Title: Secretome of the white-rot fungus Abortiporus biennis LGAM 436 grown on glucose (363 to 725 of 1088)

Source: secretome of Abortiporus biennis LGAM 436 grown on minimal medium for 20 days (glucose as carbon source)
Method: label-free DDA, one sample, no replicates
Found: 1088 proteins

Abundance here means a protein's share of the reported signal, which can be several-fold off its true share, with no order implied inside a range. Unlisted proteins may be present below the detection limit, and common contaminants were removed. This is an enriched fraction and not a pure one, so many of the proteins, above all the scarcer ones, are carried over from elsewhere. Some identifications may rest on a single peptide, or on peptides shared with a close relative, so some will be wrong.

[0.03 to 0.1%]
ABKN59_000040-R2 (acyl-CoA dehydrogenase family protein); ABKN59_000062-R1 (peptidase S9A family protein); ABKN59_000073-R1 (Large ribosomal subunit protein uL2); ABKN59_000139-R1 (Proteasome subunit alpha type); ABKN59_000142-R1 (aldehyde dehydrogenase family protein); ABKN59_000176-R1 (Small ribosomal subunit protein eS1); ABKN59_000305-R1 (Nucleic acid-binding protein); ABKN59_000309-R1 (S-(hydroxymethyl)glutathione dehydrogenase); ABKN59_000327-R1 (Uracil phosphoribosyltransferase/Adenine phosphoribosyltransferase); ABKN59_000337-R1 (Rho GDI family protein); ABKN59_000343-R1 (Proteasome subunit beta); ABKN59_000370-R1 (peptidase M18 family protein); ABKN59_000442-R1; ABKN59_000554-R1 (patched family protein); ABKN59_000643-R1 (Beta-mannosidase glycosyl hydrolase); ABKN59_000653-R1; ABKN59_000699-R1 (arginase family protein); ABKN59_000916-R1 (Alkali-sensitive linkage protein); ABKN59_000924-R1 (Uncharacterized protein); ABKN59_000936-R1 (Peroxisomal biogenesis factor 11); ABKN59_000977-R1 (6-phosphogluconolactonase); ABKN59_001046-R2 (BLM10 family protein); ABKN59_001110-R1 (Peptide-N4-(N-acetyl-beta-glucosaminyl)asparagine amidase A); ABKN59_001183-R1 (Elongation factor 1-alpha); ABKN59_001196-R2 (dermatan-sulfate isomerase family protein); ABKN59_001204-R1 (MYG1 family protein); ABKN59_001216-R1 (40S ribosomal protein S24).
ABKN59_001245-R1 (oxygen-dependent FAD-linked oxidoreductase family protein); ABKN59_001324-R1 (Right handed beta helix domain-containing protein); ABKN59_001367-R1 (Class-I pyridoxal-phosphate-dependent aminotransferase-like protein); ABKN59_001372-R1 (peptidase S28 family protein); ABKN59_001511-R1 (FAH family protein); ABKN59_001545-R1 (iron-containing alcohol dehydrogenase family protein); ABKN59_001549-R1 (ATP-dependent RNA helicase eIF4A); ABKN59_001642-R1 (aspartate-semialdehyde dehydrogenase family protein); ABKN59_001700-R1 (Chorismate mutase); ABKN59_001791-R1 (Peroxidase); ABKN59_001871-R1 (Altered inheritance of mitochondria protein 6); ABKN59_001874-R1 (universal ribosomal protein uL13 family protein); ABKN59_001876-R1 (Presequence protease, mitochondrial); ABKN59_001881-R1 (UPF0047 family protein); ABKN59_001906-R1 (Methylmalonate-semialdehyde dehydrogenase); ABKN59_001992-R1 (glycosyl hydrolase 5 (cellulase A) family protein); ABKN59_002091-R1; ABKN59_002153-R1 (intradiol ring-cleavage dioxygenase family protein); ABKN59_002224-R1 (Peptidyl-prolyl cis-trans isomerase); ABKN59_002278-R1 (Isocitrate lyase); ABKN59_002356-R1; ABKN59_002442-R1 (Uncharacterized protein); ABKN59_002492-R1 (E3 ubiquitin ligase complex SCF subunit sconC); ABKN59_002620-R1 (Glycoside hydrolase family 71); ABKN59_002650-R1; ABKN59_002892-R1 (Autophagy-related protein 27); ABKN59_002957-R1.
ABKN59_002975-R1 (Carboxypeptidase); ABKN59_003009-R1; ABKN59_003020-R1 (Glycoside hydrolase family 44-domain-containing protein); ABKN59_003051-R1 (Phytocyanin domain-containing protein); ABKN59_003281-R1 (ATP synthase subunit beta, mitochondrial); ABKN59_003307-R1 (Serine-rich & Multicopper Oxidase-related); ABKN59_003344-R1 (Proteasome subunit alpha type); ABKN59_003532-R1 (Glutathione transferase family protein); ABKN59_003581-R1 (Bifunctional purine biosynthesis protein ADE16); ABKN59_003597-R1 (DUF1680-domain-containing protein); ABKN59_003598-R2 (tripeptidyl-peptidase II); ABKN59_003606-R1 (Uncharacterized protein); ABKN59_003695-R1 (Citrate synthase); ABKN59_003705-R1 (WrbA family protein); ABKN59_003727-R1 (Pyruvate kinase-like domain superfamily protein); ABKN59_003746-R1 (AB hydrolase superfamily protein); ABKN59_003766-R1 (Nucleoside diphosphate kinase); ABKN59_003804-R1 (YIM1 and Zinc-containing Alcohol Dehydrogenase family protein); ABKN59_003810-R1 (Ribosome-associated molecular chaperone SSB1); ABKN59_003821-R1 (Plant Cell Wall Expansin); ABKN59_003902-R1 (PrpD family protein); ABKN59_004033-R1 (ribosomal protein eL14 family protein); ABKN59_004071-R1 (arginase family protein); ABKN59_004130-R1 (Nascent polypeptide-associated complex subunit alpha); ABKN59_004133-R1 (Heat shock cognate protein 80); ABKN59_004197-R1 (lyase 1 family protein); ABKN59_004238-R1 (zinc-containing alcohol dehydrogenase family protein).
ABKN59_004283-R1; ABKN59_004366-R1 (4-nitrophenylphosphatase); ABKN59_004440-R1 (class-III pyridoxal-phosphate-dependent aminotransferase family protein); ABKN59_004521-R1 (Dipeptidyl peptidase 3); ABKN59_004593-R1 (glycosyl hydrolase 3 family protein); ABKN59_004632-R1 (Endonuclease/exonuclease/phosphatase domain-containing protein); ABKN59_004669-R1 (ATP synthase subunit alpha, mitochondrial); ABKN59_004692-R1 (Pyruvate carboxylase); ABKN59_004720-R1 (glycosyl hydrolase 5 (cellulase A) family protein); ABKN59_004730-R1 (peptidase A1 family protein); ABKN59_004743-R1 (Glucanase); ABKN59_004817-R1 (WD40/YVTN repeat-like-containing domain superfamily protein); ABKN59_004868-R1 (cytochrome b5 family protein); ABKN59_004964-R1 (Glycoside hydrolase superfamily protein); ABKN59_004979-R1 (mitochondrial carrier family protein); ABKN59_005011-R1 (histidine acid phosphatase family protein); ABKN59_005024-R1 (small heat shock protein (HSP20) family protein); ABKN59_005025-R1 (Urease); ABKN59_005174-R1 (Lysozyme); ABKN59_005230-R1 (cytochrome c oxidase subunit 6B family protein); ABKN59_005313-R1 (Glycoside hydrolase family 79 protein); ABKN59_005357-R1 (peptidase M3 family protein); ABKN59_005368-R1 (NAD(P)H-hydrate epimerase); ABKN59_005414-R1 (Alpha-galactosidase); ABKN59_005415-R1 (Uncharacterized protein); ABKN59_005505-R1 (Six-hairpin glycosidase-like protein); ABKN59_005570-R1 (Small ribosomal subunit protein uS15).
ABKN59_005579-R1 (RNA-binding domain-containing protein); ABKN59_005603-R1 (FAH family protein); ABKN59_005636-R1 (Hypervirulence associated protein TUDOR domain-containing protein); ABKN59_005727-R2 (AB hydrolase superfamily protein); ABKN59_005742-R1 (Serine protease/Carboxylesterase S33); ABKN59_005759-R1 (peptidase M28 family protein); ABKN59_005775-R1 (Tubulin alpha-1B chain); ABKN59_005790-R1 (Uncharacterized protein); ABKN59_005845-R1 (major facilitator superfamily protein); ABKN59_005937-R1; ABKN59_006010-R1 (Small ribosomal subunit protein uS14); ABKN59_006020-R1 (Class I glutamine amidotransferase-like protein); ABKN59_006119-R1 (Serine-rich & Multicopper Oxidase-related); ABKN59_006141-R1 (Arabinogalactan endo-beta-1,4-galactanase); ABKN59_006233-R1 (AB hydrolase superfamily protein); ABKN59_006358-R1 (Arabinan endo-1,5-alpha-L-arabinosidase); ABKN59_006426-R1 (Uncharacterized protein); ABKN59_006459-R1 (Large ribosomal subunit protein uL15); ABKN59_006509-R1 (prenylcysteine oxidase family protein); ABKN59_006526-R1 (FAD/NAD(P)-binding domain superfamily protein); ABKN59_006542-R1 (Peptide hydrolase); ABKN59_006608-R1 (Thioredoxin reductase); ABKN59_006654-R1; ABKN59_006716-R1 (Uncharacterized protein); ABKN59_006753-R1 (shaker potassium channel beta subunit family protein); ABKN59_006766-R1 (glycosyl hydrolase 35 family protein); ABKN59_006769-R2 (NADP-dependent oxidoreductase domain superfamily protein).
ABKN59_006776-R1 (Sulfite oxidase); ABKN59_006824-R1 (Cellobiose dehydrogenase); ABKN59_006862-R1 (Uncharacterized protein); ABKN59_006890-R1; ABKN59_006907-R1 (aerobic coproporphyrinogen-III oxidase family protein); ABKN59_006948-R1; ABKN59_006980-R1 (FGGY kinase family protein); ABKN59_007081-R1 (Six-hairpin glycosidase-like superfamily protein); ABKN59_007111-R2 (GMC oxidoreductase family protein); ABKN59_007171-R1 (zinc-containing alcohol dehydrogenase family protein); ABKN59_007379-R1 (Uncharacterized protein); ABKN59_007436-R1 (GMC oxidoreductase family protein); ABKN59_007452-R1 (Amine oxidase); ABKN59_007532-R1 (peptidase M3 family protein); ABKN59_007535-R2 (Uncharacterized protein); ABKN59_007601-R1 (Beta-hexosaminidase); ABKN59_007606-R1 (Proline iminopeptidase); ABKN59_007697-R1 (Uncharacterized protein); ABKN59_007764-R1 (RRM domain-containing protein); ABKN59_007904-R1 (Formate dehydrogenase); ABKN59_007946-R1 (Adenosylhomocysteinase); ABKN59_008124-R1 (60S ribosomal protein L27); ABKN59_008160-R1 (SurE nucleotidase family protein); ABKN59_008178-R1 (Endoplasmic reticulum chaperone BiP); ABKN59_008208-R1 (Glutathione transferase family protein); ABKN59_008216-R1 (Histidine phosphatase superfamily protein); ABKN59_008423-R1 (pH-response regulator palI/RIM9).
ABKN59_008451-R1 (Carboxypeptidase); ABKN59_008452-R1 (Carboxypeptidase); ABKN59_008632-R1 (glycosyl hydrolase 3 family protein); ABKN59_008644-R1 (Carbon-nitrogen hydrolase superfamily protein); ABKN59_008672-R1 (Heterokaryon incompatibility Het-C); ABKN59_008750-R1; ABKN59_008799-R1 (RlpA-like domain superfamily protein); ABKN59_008855-R1 (peroxiredoxin family protein); ABKN59_008980-R1 (spermidine/spermine synthase family protein); ABKN59_008995-R1 (nuclease type I family protein); ABKN59_009002-R1 (Mediator complex subunit 27 family protein); ABKN59_009009-R1; ABKN59_009085-R1 (Transaldolase); ABKN59_009127-R1; ABKN59_009137-R1 (Carboxylic ester hydrolase); ABKN59_009259-R1 (Malate synthase); ABKN59_009262-R1 (Copper radical oxidase); ABKN59_009328-R1 (cerato-platanin family protein); ABKN59_009396-R1 (peptidase S9C family protein); ABKN59_009563-R1 (short-chain dehydrogenases/reductases (SDR) family protein); ABKN59_009632-R1 (ABC transporter domain-containing protein); ABKN59_009750-R1 (short-chain dehydrogenases/reductases (SDR) family protein); ABKN59_009774-R1 (glycosyl hydrolase 20 family protein); ABKN59_009805-R1 (NADH-ubiquinone oxidoreductase subunit, mitochondrial); ABKN59_009897-R1 (Plant Cell Wall Expansin); ABKN59_009912-R1 (glycosyl hydrolase 13 family protein); ABKN59_009979-R1 (Acetyl-coenzyme A synthetase).
ABKN59_010007-R1 (translation initiation factor 3 subunit J); ABKN59_010020-R1 (ADP/ATP translocase); ABKN59_010032-R1 (class-A beta-lactamase family protein); ABKN59_010049-R1 (Lytic polysaccharide monooxygenase AA9); ABKN59_010085-R1 (Alkaline protease 1); ABKN59_010127-R1 (phosphohexose mutase family protein); ABKN59_010162-R1 (class-V pyridoxal-phosphate-dependent aminotransferase family protein); ABKN59_010201-R1 (CBM1 domain-containing protein); ABKN59_010215-R1 (Carboxypeptidase); ABKN59_010229-R1 (Extracellular metalloproteinase); ABKN59_010362-R1 (Aminopeptidase); ABKN59_010363-R1 (Aminopeptidase); ABKN59_010398-R1; ABKN59_010399-R1; ABKN59_010709-R1 (peptidase M20A family protein); ABKN59_010720-R1 (Endo-1,4-beta-xylanase A); ABKN59_010721-R1 (Endo-1,4-beta-xylanase C); ABKN59_010739-R1 (Uncharacterized protein); ABKN59_010776-R1 (Plant Cell Wall Expansin); ABKN59_010832-R1; ABKN59_011016-R1 (Domain of unknown function DUF5923); ABKN59_011024-R1 (NTF2-like domain superfamily protein); ABKN59_011036-R1 (Uricase); ABKN59_011085-R1 (class-I aminoacyl-tRNA synthetase family protein); ABKN59_011143-R1 (glycosyl hydrolase 31 family protein); ABKN59_011255-R1 (NAD(P)-binding domain superfamily protein); ABKN59_011286-R1 (Carbonic anhydrase).
ABKN59_011350-R1 (Ribose-5-phosphate isomerase); ABKN59_011358-R1; ABKN59_011541-R1 (Beta-hexosaminidase (Beta-N-acetylhexosaminidase) (N-acetyl-beta-glucosaminidase))); ABKN59_011552-R1; ABKN59_011712-R1 (Nicotinate-nucleotide pyrophosphorylase [carboxylating]); ABKN59_011720-R1 (Glyceraldehyde-3-phosphate dehydrogenase); ABKN59_011901-R2 (Uncharacterized protein); ABKN59_011914-R1; ABKN59_011980-R1 (GTP-binding protein rhoA).

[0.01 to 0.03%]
ABKN59_000036-R1 (Proteasome subunit alpha type); ABKN59_000058-R1 (acyl-CoA dehydrogenase family protein); ABKN59_000079-R1 (Large ribosomal subunit protein eL18B); ABKN59_000127-R1 (Carboxypeptidase); ABKN59_000132-R1 (Proteasome subunit alpha type); ABKN59_000152-R1 (3-isopropylmalate dehydratase); ABKN59_000191-R1 (Peptide hydrolase); ABKN59_000346-R1 (Proteasome subunit alpha type); ABKN59_000421-R1 (Ran binding protein RanBP1-like protein); ABKN59_000434-R1 (Endopolyphosphatase); ABKN59_000521-R1 (vitamin-B12 independent methionine synthase family protein); ABKN59_000573-R1 (Peptide hydrolase); ABKN59_000652-R1; ABKN59_000759-R1 (Aldo-keto reductase); ABKN59_000765-R1 (thiolase-like superfamily protein); ABKN59_000854-R1 (Pyruvate kinase).
ABKN59_001143-R1 (Gfo/Idh/MocA-like oxidoreductase N-terminal domain-containing protein); ABKN59_001155-R1; ABKN59_001182-R1 (AB hydrolase superfamily protein); ABKN59_001195-R1 (Small ribosomal subunit protein uS3); ABKN59_001206-R1 (Glycosyl Hydrolase Family 16); ABKN59_001342-R1; ABKN59_001378-R1; ABKN59_001438-R1 (Phospholipase A-2-activating protein); ABKN59_001507-R1 (Protein of unknown function DUF3759); ABKN59_001553-R1; ABKN59_001593-R1 (Probable E3 ubiquitin ligase complex SCF subunit sconB); ABKN59_001721-R1 (Large ribosomal subunit protein eL37A); ABKN59_001762-R1 (ribosomal protein eL33 family protein); ABKN59_001862-R1 (glycosyl hydrolase 5 (cellulase A) family protein); ABKN59_001948-R1 (NudC family protein); ABKN59_002073-R1 (Peptidase inhibitor I66).
ABKN59_002074-R1; ABKN59_002216-R1 (Peptide-N(4)-(N-acetyl-beta-glucosaminyl)asparagine amidase); ABKN59_002219-R1; ABKN59_002246-R1 (peptidase M16 family protein); ABKN59_002285-R1 (polysaccharide lyase 4 family protein); ABKN59_002325-R1; ABKN59_002336-R1 (ribosomal protein eS19 family protein); ABKN59_002397-R1 (Beta-xylanase); ABKN59_002424-R1 (SVF1 family protein); ABKN59_002447-R1 (syntaxin family protein); ABKN59_002457-R2 (PhoD-like phosphatase metallophosphatase domain-containing protein); ABKN59_002480-R1 (Proteasome subunit beta); ABKN59_002513-R1 (glycosyl hydrolase 5 (cellulase A) family protein); ABKN59_002649-R1 (V-type proton ATPase subunit); ABKN59_002952-R1 (GMC oxidoreductase family protein); ABKN59_003123-R1 (O-methyltransferase COMT-type).
ABKN59_003131-R1 (Protein of unknown function DUF5695); ABKN59_003198-R1 (Uncharacterized protein); ABKN59_003269-R1 (Large ribosomal subunit protein eL15B); ABKN59_003311-R1 (Guanine nucleotide-binding protein subunit gamma); ABKN59_003364-R1 (Uncharacterized protein); ABKN59_003412-R1; ABKN59_003613-R1 (NAD(P)-dependent Metabolic Enzyme); ABKN59_003680-R1 (peptidase A1 family protein); ABKN59_003713-R1 (Uncharacterized protein); ABKN59_003767-R1 (Transketolase); ABKN59_003879-R1 (Signal peptidase complex catalytic subunit SEC11); ABKN59_003901-R1 (Class I glutamine amidotransferase-like protein); ABKN59_003912-R1 (peptidase A1 family protein); ABKN59_004070-R1; ABKN59_004119-R1 (Copper transport ATOX1-like protein); ABKN59_004201-R1 (Aspartate aminotransferase).
ABKN59_004239-R1 (Class I glutamine amidotransferase-like protein); ABKN59_004271-R1 (SHMT family protein); ABKN59_004367-R1 (Large ribosomal subunit protein eL34A); ABKN59_004420-R1 (Endoplasmic reticulum transmembrane protein); ABKN59_004456-R1 (Cyanamide hydratase); ABKN59_004565-R1 (isochorismatase family protein); ABKN59_004610-R1 (Endo-beta-1,4-glucanase D); ABKN59_004809-R1 (Nascent polypeptide-associated complex subunit beta); ABKN59_004949-R1 (Large ribosomal subunit protein eL8); ABKN59_005191-R1 (Uncharacterized protein); ABKN59_005316-R1 (Fumarate reductase); ABKN59_005662-R1 (peptidase S33 family protein); ABKN59_005714-R1 (Alkaline protease 1); ABKN59_005730-R1 (Phosphatidate cytidylyltransferase); ABKN59_005791-R1 (DAMOX/DASOX family protein); ABKN59_005841-R1 (glycosyl hydrolase 13 family protein).
ABKN59_006045-R1 (homogentisate dioxygenase family protein); ABKN59_006109-R1 (Enolase); ABKN59_006291-R1 (Thiamine thiazole synthase); ABKN59_006424-R1; ABKN59_006594-R1 (threonine synthase family protein); ABKN59_006656-R1 (heat shock protein 70 family protein); ABKN59_006672-R1; ABKN59_006723-R1 (peptidase S9B family protein); ABKN59_006853-R1 (EI24 domain-containing protein); ABKN59_007137-R1 (Beta-xylosidase); ABKN59_007187-R1 (Lactoylglutathione lyase); ABKN59_007327-R1 (Alkaline protease 1); ABKN59_007692-R1 (multicopper oxidase family protein); ABKN59_007918-R1 (short-chain dehydrogenases/reductases (SDR) family protein); ABKN59_007940-R1 (homogentisate dioxygenase family protein); ABKN59_008137-R1 (Prohibitin).
ABKN59_008142-R1 (Superoxide dismutase); ABKN59_008151-R1 (NAD(P)-dependent Metabolic Enzyme); ABKN59_008191-R1 (EMP24/GP25L family protein); ABKN59_008231-R1 (ER membrane protein complex subunit 1); ABKN59_008245-R1 (Cytidine deaminase-like protein); ABKN59_008360-R1 (Alpha-1,4 glucan phosphorylase); ABKN59_008463-R1 (Carboxypeptidase); ABKN59_008541-R1 (universal ribosomal protein uL30 family protein); ABKN59_008601-R1 (UDP-glucose 6-dehydrogenase); ABKN59_008602-R1 (peptidase M20A family protein); ABKN59_008616-R1 (Aldo-keto reductase family 3C2/3); ABKN59_008748-R1; ABKN59_008751-R1; ABKN59_008956-R1 (amidase family protein); ABKN59_008970-R1 (peptidase A1 family protein); ABKN59_009242-R1 (Elongation Factors and Glutathione S-transferase).
ABKN59_009367-R1; ABKN59_009479-R1 (protein disulfide isomerase family protein); ABKN59_009531-R1 (Histone H2B); ABKN59_009609-R1; ABKN59_009803-R1 (Heat shock protein 60); ABKN59_009857-R1 (Vacuolar protein sorting/targeting protein 10); ABKN59_009955-R1; ABKN59_009998-R1 (TRAFAC class TrmE-Era-EngA-EngB-Septin-like GTPase superfamily protein); ABKN59_010000-R1 (FERM/acyl-CoA-binding protein superfamily protein); ABKN59_010073-R1 (3-hydroxyacyl-CoA dehydrogenase family protein); ABKN59_010078-R2 (Cyclase 1 superfamily protein); ABKN59_010178-R1 (Dipeptidase); ABKN59_010223-R1 (histidine acid phosphatase family protein); ABKN59_010342-R1 (Uncharacterized protein); ABKN59_010577-R1 (Glucosamine-6-phosphate isomerase); ABKN59_010583-R1 (Small ribosomal subunit protein uS2).
ABKN59_010736-R1 (Appressorial penetration-associated); ABKN59_011225-R1 (Trehalose phosphorylase); ABKN59_011412-R1 (peptidase S9C family protein); ABKN59_011465-R2 (Thaumatin family protein); ABKN59_011539-R1 (polysaccharide lyase 3 family protein); ABKN59_011698-R1; ABKN59_011732-R1 (Uncharacterized protein); ABKN59_011752-R1 (thiolase-like superfamily protein); ABKN59_011774-R1 (Uncharacterized protein); ABKN59_011990-R1 (peptidase A1 family protein).